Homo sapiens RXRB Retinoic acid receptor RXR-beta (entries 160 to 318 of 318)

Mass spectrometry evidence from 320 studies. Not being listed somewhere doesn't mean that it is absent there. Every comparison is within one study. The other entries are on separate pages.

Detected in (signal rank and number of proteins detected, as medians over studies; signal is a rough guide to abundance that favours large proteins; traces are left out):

- LS174T cells — rank 3900 of 6000 (1 study)
- A549-hACE2 cells (Homo sapiens with Severe acute respiratory syndrome coronavirus 2) — rank 4200 of 6700 (1 study)
- A2780 cells — rank 4000 of 6100 (2 studies, 3200 to 4700)
- enteroids — rank 4100 of 6300 (1 study)
- lentoid bodies — rank 4800 of 8700 (1 study)
- induced neurons — rank 4800 of 8700 (2 studies, 4500 to 5100)
- iPSC-derived astrocytes — rank 4300 of 6900 (2 studies, 3800 to 4700)
- SK-N-BE(2) cells — rank 4200 of 6800 (2 studies)
- HMC3 cells — rank 4600 of 8100 (2 studies, 4400 to 4800)
- OE33 cells — rank 3800 of 5500 (1 study)
- KM12 cells — rank 4200 of 6700 (1 study)
- HEL92.1.7 cells — rank 3900 of 5800 (1 study)
- EBC-1 cells — rank 4300 of 7100 (1 study)
- induced pluripotent stem cells — rank 4500 of 7800 (5 studies, 3900 to 5200)
- HEL cells — rank 3800 of 5500 (1 study)
- 293T cells — rank 4500 of 7600 (1 study)
- SET-2 cells — rank 4000 of 5900 (1 study)
- 293T cells (Homo sapiens with Severe acute respiratory syndrome coronavirus 2) — rank 4500 of 7600 (1 study)
- LNCaP cells — rank 4200 of 6600 (3 studies, 3500 to 4900)
- head and neck squamous cell carcinoma tumor — rank 5000 of 9200 (1 study)
- GAMG cells — rank 4300 of 7000 (2 studies, 4100 to 4600)
- EGI-1 cells — rank 4000 of 5800 (1 study)
- RS4;11 cells — rank 4000 of 5800 (1 study)
- MRC-5 cells (Homo sapiens with Simian adenovirus Y25 with Severe acute respiratory syndrome coronavirus 2) — rank 4000 of 5900 (1 study)
- OCI-AML2 cells — rank 4100 of 6100 (1 study)
- SNU-423 cells — rank 4300 of 6600 (1 study)
- HepG2 cells — rank 4800 of 8200 (6 studies, 4600 to 5300)
- ME-1 cells — rank 4000 of 5800 (1 study)
- KM12SM cells — rank 4300 of 6700 (1 study)
- iPSC-derived neuronal cells — rank 4600 of 7600 (1 study)
- mesenchymal stem cells — rank 4400 of 6900 (2 studies, 4200 to 4600)
- embryonic stem cells — rank 5100 of 9300 (2 studies, 4500 to 5800)
- mobilized peripheral blood CD34+ cells — rank 4900 of 8300 (1 study)
- SW620 cells — rank 4400 of 6800 (3 studies, 3900 to 4500)
- transplanted colon organoids — rank 4400 of 6700 (1 study)
- embryoid bodies — rank 4600 of 7200 (1 study)
- neural progenitor cells — rank 4600 of 7300 (3 studies, 3400 to 4900)
- Caco-2 cells (Homo sapiens with Severe acute respiratory syndrome coronavirus 2) — rank 4600 of 7400 (1 study)
- fibroblasts (Homo sapiens with Murine respirovirus) — rank 4600 of 7300 (1 study)
- Huh7 cells (Homo sapiens with Severe acute respiratory syndrome coronavirus 2) — rank 4700 of 7600 (1 study)
- LPS141 cells — rank 4900 of 8200 (1 study)
- leukemic stem/progenitor cells — rank 4800 of 7800 (1 study)
- T-ALL cells — rank 4700 of 7500 (1 study)
- GP2d cells — rank 4500 of 6700 (1 study)
- 1BR3-hTERT cells — rank 4700 of 7400 (1 study)
- skin fibroblasts — rank 4700 of 7300 (2 studies, 3800 to 5500)
- CD4+ T cells — rank 4800 of 7700 (2 studies, 4500 to 5100)
- colorectal tumor — rank 4900 of 8000 (2 studies, 4100 to 5700)
- MCF7 and T47D cells — rank 4700 of 7400 (1 study)
- U1 cells (Homo sapiens with Human immunodeficiency virus 1) — rank 4400 of 6400 (1 study)
- GSC456 glioblastoma stem cells — rank 4600 of 7000 (1 study)
- U937 cells — rank 4400 of 6400 (3 studies, 2700 to 4500)
- Huh7 cells — rank 4800 of 7400 (5 studies, 3800 to 6400)
- SK-MEL-2 cells — rank 4500 of 6600 (1 study)
- Huh7 cells (Homo sapiens with MERS coronavirus) — rank 4600 of 6900 (1 study)
- prostate cancer organoids — rank 4700 of 7100 (1 study)
- HEK293 cells — rank 4900 of 7600 (18 studies, middle half 4100 to 5200)
- SW480 cells — rank 5100 of 8200 (4 studies, 3400 to 6200)
- iPSC-derived neurons — rank 5100 of 8100 (2 studies, 4700 to 5400)
- SK-MEL-28 cells — rank 5900 of 11000 (1 study)
- jejunal enteroids — rank 4700 of 6700 (1 study)
- HFFF2 cells — rank 4700 of 6700 (1 study)
- BLM cells — rank 5000 of 7700 (1 study)
- foreskin fibroblasts — rank 5500 of 9000 (1 study)
- HEK293 Flp-In cells — rank 5300 of 8400 (1 study)
- MEL202 R625G-DEG cells — rank 5200 of 7900 (1 study)
- glioblastoma cells — rank 4900 of 7200 (1 study)
- WM239A cells — rank 5000 of 7200 (1 study)
- kidney tubular epithelial cells — rank 5600 of 9200 (1 study)
- MEG-01 cells — rank 5100 of 7400 (1 study)
- MD55A3 cells — rank 5200 of 7700 (1 study)
- PANC-1 cells — rank 5300 of 7800 (1 study)
- NCI-H1975 cells — rank 5400 of 7900 (1 study)
- iPSC-derived neural cells — rank 5700 of 8300 (1 study)
- SNU-C5 cells (Homo sapiens with Escherichia coli) — rank 6100 of 9100 (1 study)
- T-REx-293 cells — rank 6100 of 8900 (1 study)

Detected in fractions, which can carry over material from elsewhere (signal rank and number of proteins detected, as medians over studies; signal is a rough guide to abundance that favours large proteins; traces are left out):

- HEK293F cells, nucleus — rank 1500 of 5100 (1 study)
- fibroblasts, nucleus — rank 2000 of 6600 (1 study)

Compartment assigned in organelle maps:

- nucleus — NCI-H1568 cells, NCI-H1975 cells, NCI-H2009 cells, HEK293 cells, SGBS preadipocytes
- nucleosol — HCC827 cells, MCF7 cells

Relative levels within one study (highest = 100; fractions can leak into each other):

- HCC1187 cells 100, HCC1954 cells 64, HCC1569 cells 62, HCC1937 cells 60, down to BT-549 cells 49
- HT-29 cells 100, induced pluripotent stem cells 41, RKO cells 36
- EOL-1 cells 100, SKM-1 cells 79, THP-1 cells 77, ML-2 cells 73, down to PL-21 cells 36
- GIN8 cells 100, GIN28 cells 91, GIN31 cells 52, astrocytes 36

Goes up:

- cultured human cells (FamC set) | Torin vs DMSO | 1.3-fold (n=4)
- embryoid bodies differentiated from human hi12 iPSCs vs human hi12 induced pluripotent stem cells | embryoid bodies vs iPSCs | 1.4-fold (n=3)
- human HCT116 cells with auxin-inducible degron-tagged UPF1 | auxin-induced UPF1 depletion (24 h) vs DMSO | 1.5-fold (n=4)
- human HEK293 cells | Tip60 overexpression vs wild type | 3-fold (n=3)
- human HEK293T cells | chronic heat stress 39 °C for 1 day vs 37 °C, wild type | 1.6-fold (n=3)
- H9 human embryonic stem cells differentiating into induced neurons by NGN2 induction | day 4 vs day 0 of neuronal differentiation | 1.4-fold (n=2)
- H9 human embryonic stem cells differentiating into induced neurons by NGN2 induction | day 6 vs day 0 of neuronal differentiation | 1.4-fold (n=2)
- H9 human embryonic stem cells differentiating into induced neurons by NGN2 induction | day 8 vs day 0 of neuronal differentiation | 1.3-fold (n=2)
- H9 human embryonic stem cells differentiating into induced neurons by NGN2 induction | day 10 vs day 0 of neuronal differentiation | 1.5-fold (n=2)
- H9 human embryonic stem cells differentiating into induced neurons by NGN2 induction | day 12 vs day 0 of neuronal differentiation | 1.7-fold (n=2)
- early-stage non-small cell lung cancer tumours | large cell neuroendocrine carcinoma vs adenocarcinoma | 1.3-fold (n=10)
- human MCF7 breast cancer cells | tamoxifen-resistant (TAMR) vs parental, both serum-starved and unstimulated | 1.5-fold (n=3)
- human MCF7 breast cancer cells | tamoxifen-resistant (TAMR) cells with 4-hydroxytamoxifen vs parental cells in normal medium | 2-fold (n=3)
- human MDA-MB-231 triple-negative breast cancer cells | cisplatin-resistant vs cisplatin-sensitive | 2.4-fold (n=3)
- human PSN1 pancreatic cancer cells | JNJ-64619178 plus indisulam (96 h) vs DMSO | 1.6-fold (n=8)
- human SH-SY5Y neuroblastoma cells | differentiated vs undifferentiated, wild type | 1.7-fold (n=3)
- human SH-SY5Y neuroblastoma cells | retinoic acid in 10% FBS for 6 days vs undifferentiated | 3.8-fold (n=3)
- human SH-SY5Y neuroblastoma cells | retinoic acid then retinoic acid plus TPA in 10% FBS for 6 days vs undifferentiated | 3.8-fold (n=3)
- human SH-SY5Y neuroblastoma cells | retinoic acid in 3% FBS for 6 days vs undifferentiated | 2.8-fold (n=3)
- human SH-SY5Y neuroblastoma cells | retinoic acid then retinoic acid plus TPA in 3% FBS for 6 days vs undifferentiated | 3.2-fold (n=3)

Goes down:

- human 22Rv1 prostate cancer cells vs human RWPE-1 benign prostate epithelial cells | 22Rv1 prostate cancer cells vs benign RWPE-1 cells, both in MEM | 1.6-fold (n=3)
- human A549 lung adenocarcinoma cells | bleomycin (60 ug/mL, 72 h) vs DMSO control | 1.5-fold (n=5)
- human ASC/TERT1 adipose-derived mesenchymal stem cells carrying an empty vector | osteogenic induction for 14 days vs growth medium (day 0), mock control cells | 1.5-fold (n=3)
- human ASC/TERT1 adipose-derived mesenchymal stem cells carrying a control shRNA vector | osteogenic induction for 14 days vs growth medium (day 0), control shRNA cells | 2.2-fold (n=3)
- human DU145 prostate cancer cells | menadione vs untreated | 1.6-fold (n=4)
- human FreeStyle 293-F (HEK293) suspension cells | AAV5 triple transfection (72 h) vs mock transfection | 2.6-fold (n=3)
- human HEK293 cells | BI03058451 (1 µM, 24 h) vs DMSO | 1.4-fold (n=3)
- human HEK293 cells | cycloheximide (100 µg/ml, 24 h) vs DMSO | 1.3-fold (n=3)
- human HEK293 cells | CC-885 (1 µM, 24 h) vs DMSO | 1.3-fold (n=3)
- human HEK293T cells | MG132 vs DMSO in cysteine-free medium | 1.5-fold (n=4)
- human HFFF-TERT telomerase-immortalised foreskin fibroblasts | MVA infection (12 h) vs mock-infected | 1.4-fold (n=2)
- human HFFF-TERT telomerase-immortalised foreskin fibroblasts | MVA infection (18 h) vs mock-infected | 1.5-fold (n=2)
- human HFFF-TERT telomerase-immortalised foreskin fibroblasts | MVA infection with cytosine arabinoside (18 h) vs mock-infected | 1.7-fold (n=2)
- human HMC3 microglial cells | narciclasine (24 h) vs DMSO | 2-fold (n=3)
- human HT-1080 cells | PSTK knockout vs wild type, both treated with BSO | 1.5-fold (n=5)
- NP-40-insoluble fraction of human IMR90 lung fibroblasts | replicative senescent vs proliferative, both ATP-supplemented | 1.6-fold (n=4)
- induced hepatocytes differentiated from human iPSCs in culture vs human induced pluripotent stem cells | induced hepatocytes vs iPSCs, both control | 2-fold (n=5)
- human iPSC-derived endothelial cells vs human induced pluripotent stem cells | iPSC-derived endothelial cells (day 21) vs undifferentiated iPSCs | 3.1-fold (n=3)
- human KOLF2.1J iPSCs differentiated into neurons in culture | day 21 of neuronal differentiation vs undifferentiated iPSCs | 1.7-fold (n=5)
- human KOLF2.1J iPSCs differentiated into neurons in culture | day 28 of neuronal differentiation vs undifferentiated iPSCs | 1.8-fold (n=5)
- human Ff-I01 iPSCs differentiated into hepatocyte-like cells in 2D culture | day 11 of differentiation vs day 0 iPSCs | 1.3-fold (n=3)
- human Ff-I01 iPSCs differentiated into hepatocyte-like cells in 2D culture | day 13 of differentiation vs day 0 iPSCs | 1.8-fold (n=3)
- human Ff-I01 iPSCs differentiated into hepatocyte-like cells in 2D culture | day 17 of differentiation vs day 0 iPSCs | 2.2-fold (n=2)
- human Ff-I01 iPSCs differentiated into hepatocyte-like cells in 2D culture | day 21 of differentiation vs day 0 iPSCs | 2.2-fold (n=3)
- NP-40-soluble proteins of human K562 cells | heat shock (0 h recovery) vs mock shock | 1.7-fold (n=3)
- human KM-12 colorectal cancer cells | 100 nM CG-428 (2 h) vs DMSO | 1.7-fold (n=3)
- human LNCaP prostate cancer cells vs human RWPE-1 benign prostate epithelial cells | LNCaP prostate cancer cells vs benign RWPE-1 cells, both in MEM | 1.9-fold (n=3)
- human LNCaP cells grown in charcoal-stripped serum medium | 10 nM R1881 vs ethanol vehicle | 1.9-fold (n=3)
- human LNCaP cells | compound T (48 h) vs DMSO | 2.2-fold (n=3)
- human MCF-7 breast cancer cells | FGF2 (24 h) vs control | 1.7-fold (n=3)
- human MCF-7 breast cancer cells | FGF4 (24 h) vs control | 1.6-fold (n=3)
- human MDA-MB-231 breast cancer cells | palbociclib (7 days) vs DMSO, in serum-containing medium | 1.6-fold (n=2)
- human MDA-MB-231 breast cancer cells | palbociclib (7 days) vs DMSO, serum-free medium for the last 24 h | 1.6-fold (n=3)
- human PaTu-8988T pancreatic cancer cells | 5 uM brequinar (24 h) vs DMSO | 1.4-fold (n=3)
- human PC3 prostate cancer cells vs human RWPE-1 benign prostate epithelial cells | PC3 prostate cancer cells vs benign RWPE-1 cells, both in MEM | 2.1-fold (n=3)
- human PC3 cells | compound T (48 h) vs DMSO | 1.8-fold (n=3)
- human ReNcell neural stem cells differentiated into neurons | day 18 vs day 0 of neuronal induction, 2D culture | 1.5-fold (n=2)
- human SH-SY5Y neuroblastoma cells | differentiation for 10 days vs undifferentiated, wild type | 2.5-fold (n=3)
- PMA-differentiated human THP-1 macrophages | MVA infection (12 h) vs mock-infected (12 h) | 1.6-fold (n=2)
- PMA-differentiated human THP-1 macrophages | MVA infection with cytosine arabinoside (12 h) vs mock-infected (12 h) | 1.7-fold (n=2)
- human U251 glioblastoma cells under continuous temozolomide treatment | temozolomide for 6 days vs untreated | 2.4-fold (n=5)
- human U251 glioblastoma cells under continuous temozolomide treatment | temozolomide for 10 days vs untreated | 2.2-fold (n=5)
- tissue-engineered human veins | reconditioning with whole blood vs decellularized | 1.7-fold (n=15)
- human WERI-RB1 retinoblastoma cells | etoposide-resistant WERI-ETOR vs parental WERI-RB1 | 2.3-fold (n=5)
- human WI-38 fibroblast cells | aging vs control | 2.1-fold

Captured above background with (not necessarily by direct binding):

- Strep affinity pull-downs from human HEK293T cells | TwinStrep-AMPK alpha1 pull-down vs vector control pull-down | quantified only in AMPK alpha1 bait (n=3)
- RNA-binding protein pull-downs from human Jurkat T cells co-incubated with EVs from RBE cells | EV RNA-tagged pull-down vs control, 5 h co-incubation | 8.3-fold (n=3)
- ChIP pull-downs of crosslinked chromatin from human Jurkat cells | MYB ChIP vs IgG ChIP, both DMSO-treated | 6.1-fold (n=4)
- ChIP pull-downs of crosslinked chromatin from human Jurkat cells | MYB ChIP vs IgG ChIP, both dTAG-treated | 3.4-fold (n=4)
- RIME chromatin pull-downs from human VCaP cells | AR pull-down vs normal rabbit serum control pull-down, both with DHT for 2 h | quantified only in AR DMSO DHT (n=3)

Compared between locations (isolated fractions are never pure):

- Homo sapiens CD4+ T cells | nucleus vs cytosol, resting cells | 1.8-fold higher (n=3)
- Homo sapiens HEK293F cells | nuclear fraction vs cytoplasmic fraction | 2.9-fold higher (n=4)
- Homo sapiens | HT-29 cells vs iPSCs | 2.5-fold higher (n=3)

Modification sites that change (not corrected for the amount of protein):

- K452 ubiquitylation (diGly) (P28702): human SH-SY5Y neuroblastoma cells | FT385 (USP30 inhibitor) vs no inhibitor, both with antimycin A/oligomycin A | 4.7-fold higher (n=2)
- T60 phosphorylation (P28702): human cardiac myocytes (HCM) in culture | 10% serum (10 min) vs untreated | 3.9-fold higher (n=4)